## Sus scrofa GULO (L-gulonolactone oxidase)

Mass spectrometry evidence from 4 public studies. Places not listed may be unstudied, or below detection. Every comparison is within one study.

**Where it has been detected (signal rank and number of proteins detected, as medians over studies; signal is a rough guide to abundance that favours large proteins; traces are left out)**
liver — rank 480 of 1500 (1 study)
liver — rank 1200 of 3700 (2 studies, 800 to 1500)

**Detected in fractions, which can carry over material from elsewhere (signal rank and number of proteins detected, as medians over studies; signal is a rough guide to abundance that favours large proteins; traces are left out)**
liver, cytosol — rank 150 of 1300 (1 study)
kidney, cytosol — rank 210 of 1600 (1 study)
liver, microsomes — rank 290 of 1800 (1 study)